# Homo sapiens BICD2 – Protein bicaudal D homolog 2 (entries 1 to 299 of 598)

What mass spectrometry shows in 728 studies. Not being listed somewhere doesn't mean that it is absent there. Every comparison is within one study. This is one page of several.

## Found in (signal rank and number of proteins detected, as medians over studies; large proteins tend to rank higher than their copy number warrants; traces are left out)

• K029A cells  #500 of 6600 (1 study)
• LM2 cells  #530 of 7400 (1 study)
• SK-MEL-147 cells  #630 of 8000 (1 study)
• urothelial cells  #620 of 7500 (1 study)
• urothelial cells (Homo sapiens with BK polyomavirus)  #640 of 7500 (1 study)
• BLM cells  #650 of 7700 (1 study)
• osteosarcoma cells  #640 of 7100 (1 study)
• giant cell tumor of bone cells  #710 of 7000 (1 study)
• HEK293A cells  #570 of 4400 (1 study)
• 1321N1 cells  #980 of 11000 (1 study)
• CHME3 cells  #600 of 3800 (1 study)
• NCI-H1975 cells  #900 of 7900 (1 study)
• OCI-Ly1 cells  #950 of 7900 (1 study)
• osteoblasts  #900 of 7100 (1 study)
• HFFF-TERT fibroblasts (Homo sapiens with human cytomegalovirus)  #850 of 5800 (1 study)
• fibroblasts (Homo sapiens with human cytomegalovirus)  #910 of 6600 (1 study)
• NLF cells  #700 of 3600 (1 study)
• KBM-7 cells  #1000 of 7500 (1 study)
• JJN-3 cells  #1100 of 8400 (1 study)
• HFFF2 cells (Homo sapiens with Human betaherpesvirus 5)  #1000 of 6800 (1 study)
• mesangial cells  #1000 of 6800 (1 study)
• skin organoid epidermis  #1000 of 7100 (1 study)
• MRC-5 cells (Homo sapiens with Simian adenovirus Y25 with Severe acute respiratory syndrome coronavirus 2)  #960 of 5900 (1 study)
• TIG-3 cells  #1000 of 6700 (1 study)
• bone marrow mesenchymal stem cells  #940 of 5500 (2 studies, 450 to 1400)
• blastocyst  #990 of 5800 (1 study)
• foreskin fibroblasts  #1100 of 7200 (1 study)
• 1BR3-hTERT cells  #1100 of 7400 (1 study)
• bronchial epithelial cells (Homo sapiens with Severe acute respiratory syndrome-related coronavirus)  #980 of 5400 (1 study)
• iPSC-derived microglia  #1100 of 6500 (1 study)
• HFFF-TERT fibroblasts (Homo sapiens with Human betaherpesvirus 5)  #1100 of 7000 (2 studies, 870 to 1400)
• Ishikawa cells  #1000 of 5400 (2 studies, 210 to 1800)
• kidney tubular epithelial cells  #1300 of 9200 (1 study)
• hTERT RPE-1 cells  #1200 of 7100 (3 studies, 1200 to 1300)
• mammary epithelial and breast cancer cell lines  #940 of 4300 (1 study)
• MCF7 and T47D cells  #1200 of 7400 (1 study)
• bronchial epithelial cells (Homo sapiens with Severe acute respiratory syndrome coronavirus 2)  #1100 of 5400 (1 study)
• MD55A3 cells  #1300 of 7700 (1 study)
• synovial membrane  #1300 of 7000 (1 study)
• bronchial epithelial cells  #910 of 3600 (2 studies, 880 to 940)
• mesenchymal stem cells  #1300 of 6900 (2 studies, 850 to 1700)
• SaOS-2 cells  #1100 of 5400 (2 studies)
• HFFF-TERT fibroblasts (Homo sapiens with Vaccinia virus)  #1300 of 6900 (2 studies, 1200 to 1500)
• NALM-6 cells  #1500 of 8100 (1 study)
• OKF6/TERT1 cells  #1000 of 4100 (1 study)
• cultured breast cell line  #1400 of 6900 (1 study)
• ovarian clear cell carcinoma cells  #1300 of 6100 (1 study)
• HaCaT cells (Homo sapiens with Human alphaherpesvirus 1)  #1300 of 5800 (1 study)
• luminal progenitor cells  #1300 of 5800 (1 study)
• MRC-5 cells  #1200 of 4700 (2 studies, 950 to 1400)
• organotypic epidermis  #1400 of 6700 (1 study)
• TEX cells  #1400 of 6800 (1 study)
• peripheral blood mononuclear cells  #1300 of 6100 (4 studies, 1000 to 2300)
• HFFF-TERT fibroblasts  #1400 of 6900 (2 studies, 1300 to 1500)
• blood platelets  #980 of 3200 (3 studies, 900 to 1300)
• BT-549 cells  #1400 of 7000 (3 studies, 1200 to 2400)
• HCCLM3 cells  #1300 of 5800 (1 study)
• SCC61 cells  #1000 of 3300 (1 study)
• SK-MEL-28 cells  #1800 of 11000 (1 study)
• A-498 cells  #1500 of 7400 (1 study)
• T24 cells  #1300 of 5700 (3 studies, 660 to 3200)
• HLE-B3 cells  #1200 of 4600 (1 study)
• SQ20B cells  #1000 of 3200 (1 study)
• SK-OV-3 cells  #1200 of 3900 (5 studies, 700 to 2100)
• epidermis  #800 of 1900 (1 study)
• MEL202 R625G-DEG cells  #1700 of 7900 (1 study)
• T-ALL cells  #1600 of 7500 (1 study)
• melanoma  #1600 of 7400 (2 studies, 880 to 2300)
• HBEC3-KT cells  #1300 of 4600 (1 study)
• SW1990 cells  #1600 of 7000 (1 study)
• adipose-derived stem cells  #1100 of 3100 (1 study)
• renal proximal tubular epithelial cells  #1700 of 7500 (1 study)
• HaCaT cells  #1400 of 4900 (6 studies, 1100 to 2100)
• THP-1 macrophages (Homo sapiens with Vaccinia virus)  #1700 of 7200 (1 study)
• Flp-In 293 cells  #1700 of 7700 (1 study)
• cancer cell lines  #1600 of 6900 (2 studies, 1200 to 2000)
• HFFF2 cells  #1600 of 6700 (1 study)
• SIG-M5 cells  #1500 of 5800 (1 study)
• SKOV3-IP1 cells  #1600 of 6300 (1 study)
• BJ-5ta cells  #1600 of 6400 (1 study)
• N/TERT keratinocytes  #1400 of 4700 (1 study)
• renal proximal tubular epithelial cells (Homo sapiens with BK polyomavirus)  #1800 of 7500 (1 study)
• OECM-1 cells  #1700 of 6700 (1 study)
• WM239A cells  #1700 of 7200 (1 study)
• epidermis of skin equivalent  #1200 of 3700 (1 study)
• MDA-MB-436 cells  #830 of 1600 (1 study)
• fibroblasts (Homo sapiens with Murine respirovirus)  #1800 of 7300 (1 study)
• esophagus  #1600 of 5800 (3 studies, 1600 to 2700)
• HK-2 cells (Homo sapiens with Severe acute respiratory syndrome coronavirus 2)  #1400 of 4300 (1 study)
• pleura  #1600 of 5500 (1 study)
• PLB-985 cells  #1600 of 5900 (1 study)
• iPSC-derived retinal pigment epithelium  #1900 of 7600 (1 study)
• A549 cells (Homo sapiens with Simian adenovirus Y25 with Severe acute respiratory syndrome coronavirus 2)  #1700 of 6400 (1 study)
• SCaBER cells  #1600 of 5400 (1 study)
• OCI-AML5 cells  #1700 of 5900 (1 study)
• OV81.2 cells  #1900 of 7200 (1 study)
• stratum corneum  #1300 of 3500 (1 study)
• MM.1S cells  #1700 of 5900 (7 studies, 1100 to 2400)
• Hs 578T cells  #1700 of 5600 (2 studies, 1300 to 2000)
• KMS-34 cells  #1500 of 4700 (1 study)
• Mono-Mac-6 cells  #1700 of 6000 (1 study)
• A431 cells  #2000 of 8000 (2 studies, 1200 to 2800)
• OCI-AML3 cells  #1500 of 4300 (3 studies, 1300 to 2600)
• aortic endothelial cells  #2100 of 8600 (1 study)
• umbilical vein endothelial cells  #1800 of 5900 (3 studies, 910 to 4000)
• KG-1 cells  #1800 of 6000 (1 study)
• cardiac endothelial cells  #2200 of 8400 (1 study)
• OVCAR-8 cells  #1900 of 6300 (2 studies, 1500 to 2200)
• iPSC-derived neuronal cells  #2100 of 7600 (1 study)
• SK-N-BE(2) cells (Homo sapiens with Human alphaherpesvirus 3)  #1800 of 5600 (1 study)
• UT-7 cells  #1800 of 5900 (1 study)
• metastatic pancreatic ductal adenocarcinoma tumor  #2000 of 7000 (1 study)
• kidney endothelial cells  #2200 of 8500 (1 study)
• MM6 cells  #1900 of 5900 (1 study)
• tumor pericytes  #1800 of 5600 (1 study)
• U2OS cells  #2000 of 6700 (11 studies, middle half 1800 to 2400)
• HEL92.1.7 cells  #1900 of 5800 (1 study)
• brain endothelial cells  #2200 of 8500 (1 study)
• limbal epithelial stem cells  #1600 of 4100 (1 study)
• lymphoma cell lines  #2300 of 9100 (1 study)
• HEK293 Flp-In cells  #2200 of 8400 (1 study)
• KYSE-270 cells  #2200 of 8300 (1 study)
• NB4 cells  #1900 of 6000 (1 study)
• embryoid bodies  #2100 of 7200 (1 study)
• NCI-H929 cells  #2300 of 8500 (1 study)
• U-87 MG cells  #2200 of 7900 (2 studies, 1500 to 2900)
• U251 cells  #1800 of 5400 (3 studies, 1100 to 2100)
• colon cancer cells  #1900 of 6100 (1 study)
• lung endothelial cells  #2300 of 8500 (1 study)
• skin  #1500 of 3700 (7 studies, 950 to 2900)
• A431/CCKBR cells  #1500 of 3500 (1 study)
• retinal pigment epithelium  #2100 of 7100 (1 study)
• glioblastoma cells  #2300 of 8700 (2 studies, 1400 to 3200)
• NCI-H1568 cells  #2100 of 7200 (1 study)
• HPAC cells  #2000 of 6100 (1 study)
• HT-1080 cells  #2000 of 6600 (4 studies, 1100 to 3200)
• GSC456 glioblastoma stem cells  #2100 of 7000 (1 study)
• MDA-MB-231 cells  #1900 of 5600 (24 studies, middle half 1200 to 2300)
• cholangiocytes  #2200 of 7500 (1 study)
• DU145 cells  #2000 of 6200 (2 studies, 1700 to 2300)
• MOLT-4 cells  #1900 of 5600 (2 studies, 1600 to 2100)
• pericytes (Homo sapiens with Severe acute respiratory syndrome coronavirus 2)  #2000 of 6500 (1 study)
• NB1 cells  #2300 of 8300 (2 studies, 1200 to 3500)
• iPSC-derived astrocytes (Homo sapiens with JC polyomavirus)  #2200 of 7600 (1 study)
• AC16 cells (Homo sapiens with Severe acute respiratory syndrome coronavirus 2)  #1700 of 4400 (1 study)
• SNU-387 cells  #2000 of 6300 (2 studies, 1400 to 2700)
• RPE1 cells  #1800 of 5100 (2 studies, 1200 to 2500)
• RKO cells  #1900 of 5200 (9 studies, middle half 1500 to 1900)
• HUVEC-CS cells  #2000 of 5900 (1 study)
• Flp-In T-REx 293 cells  #2400 of 8300 (1 study)
• A549-hACE2 cells (Homo sapiens with Severe acute respiratory syndrome coronavirus 2)  #2100 of 6700 (1 study)
• gingival crevicular fluid (Homo sapiens with microbial community)  #1300 of 2500 (1 study)
• liver endothelial cells  #2400 of 8400 (1 study)
• dermal microvascular endothelial cells  #2100 of 6700 (2 studies, 1400 to 2900)
• PEO1 cells  #2100 of 6300 (1 study)
• A549-ACE2 cells (Homo sapiens with Severe acute respiratory syndrome coronavirus 2)  #2000 of 5700 (3 studies, 1000 to 3900)
• platelets  #1600 of 3500 (4 studies, 970 to 2100)
• LX-2 cells  #2300 of 7300 (2 studies, 2200 to 2300)
• Ramos cells  #2000 of 5500 (4 studies, 1800 to 3100)
• OMM2.5 cells  #1500 of 3400 (1 study)
• glioma stem cells  #2200 of 7000 (3 studies, 2200 to 2500)
• bone marrow plasma cells  #2100 of 5900 (1 study)
• SK-MEL-2 cells  #2200 of 6600 (1 study)
• QBI-293 cells  #2200 of 7000 (1 study)
• bladder cancer cell lines  #1900 of 4900 (1 study)
• pericytes (Homo sapiens with Human immunodeficiency virus 1 with Severe acute respiratory syndrome coronavirus 2)  #2200 of 6500 (1 study)
• BxPC-3 cells  #1600 of 3400 (2 studies)
• BT-20 cells  #2100 of 6000 (2 studies, 1500 to 2700)
• JeKo-1 cells  #2000 of 5500 (1 study)
• blood neutrophils  #1700 of 3900 (6 studies, 850 to 2300)
• coronary artery smooth muscle cells  #1700 of 4000 (1 study)
• Mast97 cells  #2500 of 8700 (1 study)
• iPSC-derived myoblasts  #2100 of 5700 (1 study)
• dermal lymphatic endothelial cells  #1900 of 4600 (1 study)
• craniopharyngioma  #2000 of 5300 (1 study)
• HL-60 cells  #2100 of 5700 (3 studies, 1100 to 2100)
• head and neck squamous cell carcinoma tumor  #2700 of 9200 (1 study)
• A549-hACE2 cells  #2300 of 6700 (1 study)
• SNU-423 cells  #2300 of 6600 (1 study)
• coronary artery endothelial cells  #1900 of 4800 (2 studies, 1400 to 2400)
• ARPE-19 cells  #2300 of 6600 (2 studies, 2000 to 2600)
• lentoid bodies  #2600 of 8700 (1 study)
• Ewing sarcoma cells  #2400 of 7300 (1 study)
• BeWo b30 cells  #1800 of 4000 (1 study)
• GAMG cells  #2400 of 7000 (2 studies, 1600 to 3200)
• SU.86.86 cells  #2500 of 7900 (1 study)
• SUM159PT cells  #2100 of 5600 (5 studies, 930 to 3000)
• blood outgrowth endothelial cells  #2600 of 8300 (1 study)
• SKM-1 cells  #2200 of 6000 (1 study)
• cancer-associated fibroblasts  #2400 of 6700 (2 studies, 1100 to 3600)
• WPMY-1 cells  #1600 of 3100 (1 study)
• A1847 cells  #1900 of 4400 (1 study)
• HEK293 cells  #2400 of 6800 (36 studies, middle half 1900 to 3300)
• A549-ACE2 cells  #2100 of 5100 (3 studies, 1100 to 2700)
• H4 cells  #2100 of 5100 (1 study)
• CD34+ hematopoietic stem/progenitor cells  #2500 of 7000 (1 study)
• Calu-3 cells (Homo sapiens with Severe acute respiratory syndrome coronavirus 2)  #2500 of 7400 (3 studies, 1800 to 4000)
• trophectoderm stem cells  #1600 of 3000 (1 study)
• SK-N-BE(2) cells  #2400 of 6600 (2 studies, 2100 to 2700)
• fibroblasts  #2500 of 7000 (4 studies, 1800 to 3300)
• keratinocytes  #1900 of 4200 (4 studies, 1200 to 2200)
• MNT-1 cells  #2300 of 5800 (2 studies, 1200 to 3400)
• THP-1 cells  #2300 of 6000 (8 studies, middle half 2000 to 3000)
• fibroblasts (Homo sapiens with Human betaherpesvirus 5)  #2500 of 6900 (1 study)
• SGBS preadipocytes  #1500 of 2600 (1 study)
• liver sinusoidal endothelial cells  #2500 of 6800 (1 study)
• gingival fibroblasts (Homo sapiens with Human alphaherpesvirus 1)  #2200 of 5200 (1 study)
• VL-17A cells  #2400 of 6100 (1 study)
• Kasumi-1 cells  #2000 of 4500 (3 studies, 1200 to 2400)
• U1 cells (Homo sapiens with Human immunodeficiency virus 1)  #2400 of 6400 (1 study)
• Huh7 cells (Homo sapiens with MERS coronavirus)  #2500 of 6900 (1 study)
• sperm  #2200 of 5000 (3 studies, 1700 to 4000)
• MAST109 cells  #2900 of 8700 (1 study)
• KG-1a cells  #2400 of 6000 (1 study)
• RD cells  #2700 of 7700 (2 studies, 2600 to 2800)
• proximal tubular epithelial cells  #2500 of 6400 (1 study)
• midbrain organoids  #2500 of 6300 (1 study)
• pericytes  #2500 of 6500 (1 study)
• RPMI 8226 cells  #2200 of 4900 (1 study)
• myoblasts (Homo sapiens with Zika virus)  #1800 of 3300 (1 study)
• alveolar type 2 epithelial cells  #1600 of 2600 (1 study)
• U937 cells  #2300 of 5400 (4 studies, 1900 to 2700)
• MDA-MB-468 cells  #2600 of 6700 (3 studies, 1700 to 3500)
• aortic smooth muscle cells  #2300 of 5300 (1 study)
• skin fibroblasts  #2300 of 5100 (4 studies, 860 to 3200)
• SD-1 cells  #2400 of 5700 (1 study)
• neutrophils  #1700 of 3000 (5 studies, 440 to 2300)
• colon  #2200 of 4800 (1 study)
• MO3.13 cells  #1600 of 2600 (2 studies, 1200 to 2000)
• Ewing sarcoma xenograft tumors (Homo sapiens with Mus musculus)  #2400 of 5600 (1 study)
• HUVEC  #2600 of 6500 (5 studies, 1700 to 4200)
• EA.hy926 cells  #2900 of 7900 (2 studies, 2500 to 3200)
• hepatic stellate cells  #2600 of 6400 (1 study)
• OCI-AML2 cells  #2300 of 5200 (2 studies, 2000 to 2700)
• monocytes  #1900 of 3400 (2 studies, 1800 to 2000)
• synovial fibroblasts  #2100 of 4100 (2 studies, 1200 to 2900)
• N/TERT-1 keratinocytes  #2700 of 6900 (1 study)
• EGI-1 cells  #2500 of 5800 (1 study)
• low-grade serous ovarian carcinoma cell lines  #2400 of 5500 (1 study)
• NCI-H292 cells  #2500 of 6000 (1 study)
• A375 cells  #2600 of 6100 (11 studies, middle half 2200 to 2900)
• HPNE cells  #2300 of 4900 (1 study)
• myoblasts  #1900 of 3400 (1 study)
• JHOC-5 cells  #2700 of 6900 (2 studies, 2500 to 2900)
• SET-2 cells  #2600 of 5900 (1 study)
• bone marrow mesenchymal stromal cells  #2500 of 5800 (1 study)
• A549 cells (Homo sapiens with Severe acute respiratory syndrome coronavirus 2)  #2600 of 6000 (2 studies, 2000 to 3200)
• HGEK-16 gingival keratinocytes (Homo sapiens with Aggregatibacter aphrophilus with Aggregatibacter actinomycetemcomitans)  #1900 of 3300 (1 study)
• RPTEC/TERT1 cells  #2100 of 4000 (1 study)
• SK-N-SH cells (Homo sapiens with Severe acute respiratory syndrome coronavirus 2)  #2300 of 4600 (1 study)
• dental pulp stem cells  #2200 of 4400 (1 study)
• lung microvascular endothelial cells  #2300 of 4600 (1 study)
• HAP1 cells  #2800 of 7100 (10 studies, middle half 1400 to 3200)
• LP-1 cells  #3000 of 8100 (1 study)
• HGEK-16 gingival keratinocytes (Homo sapiens with Aggregatibacter aphrophilus)  #1900 of 3300 (1 study)
• skin-derived mast cells  #2200 of 4100 (1 study)
• induced neurons  #3000 of 7600 (3 studies, 2600 to 4600)
• A2780 cells  #2900 of 7300 (3 studies, 2400 to 3600)
• OV231 cells  #2900 of 7200 (1 study)
• T47D cells  #2600 of 5800 (2 studies, 1900 to 3200)
• DAOY cells  #2600 of 5900 (2 studies, 2600 to 2700)
• NCI-H2030 cells  #2700 of 6200 (1 study)
• MOLM-13 cells  #2600 of 5800 (3 studies, 2100 to 4000)
• OPM-2 cells  #3100 of 8100 (1 study)
• PL-21 cells  #2600 of 5700 (1 study)
• PC-3 cells  #3000 of 7500 (5 studies, 2500 to 4300)
• HPDE cells  #1700 of 2500 (1 study)
• Hep3B2.1-7 cells  #2800 of 6600 (1 study)
• ES-2 cells  #2400 of 4800 (1 study)
• MV4-11 cells  #2700 of 6300 (6 studies, 1800 to 3900)
• bone marrow stromal stem cells  #2100 of 3700 (1 study)
• MCF-7 cells  #2800 of 6500 (18 studies, middle half 1900 to 3300)
• MDA-MB-231-LM2 cells  #2600 of 5600 (1 study)
• EOL-1 cells  #2700 of 5900 (1 study)
• H1975 cells  #1900 of 3000 (1 study)
• HFF-1 cells  #2600 of 5400 (3 studies, 1700 to 3800)
• HFF-1 cells (Homo sapiens with Human betaherpesvirus 5)  #2500 of 5100 (1 study)
• KM12L4a cells  #2600 of 5600 (1 study)
• MIA PaCa-2 cells  #2700 of 6100 (8 studies, middle half 2100 to 3200)
• KCNR cells  #3300 of 8700 (1 study)
• dermal fibroblasts  #2700 of 5800 (7 studies, 1200 to 4500)
• iPSC-derived astrocytes  #2900 of 6900 (2 studies, 2700 to 3200)
• HEK293T cells  #2800 of 6300 (30 studies, middle half 1900 to 3100)
• valve interstitial cells  #3100 of 7600 (1 study)
• GP2d cells  #2800 of 6200 (1 study)
• monocyte-derived macrophages  #2700 of 5800 (5 studies, 2200 to 4700)
• MFM223 and MDA-MB-231 cells  #3000 of 6900 (1 study)
• iPSC-derived neural cells  #3300 of 8300 (1 study)
• 293T cells  #3100 of 7600 (1 study)
• trophoblast stem cells  #2600 of 5200 (2 studies, 1400 to 3800)
• HCT116 cells  #3000 of 6700 (17 studies, middle half 2500 to 3500)
• THP-1 macrophages  #2700 of 5500 (3 studies, 1500 to 3500)
• 293T cells (Homo sapiens with Severe acute respiratory syndrome coronavirus 2)  #3200 of 7600 (1 study)
• MCF10A cells  #2900 of 6300 (7 studies, 1600 to 3300)
• AC16 cells  #2900 of 6500 (2 studies, 2500 to 3400)
• A549 cells  #3100 of 7100 (20 studies, middle half 2300 to 3700)
• BT40 cells  #2500 of 4600 (1 study)
• H1299 cells  #3200 of 7500 (2 studies, 3000 to 3400)
• LPS141 cells  #3000 of 6600 (1 study)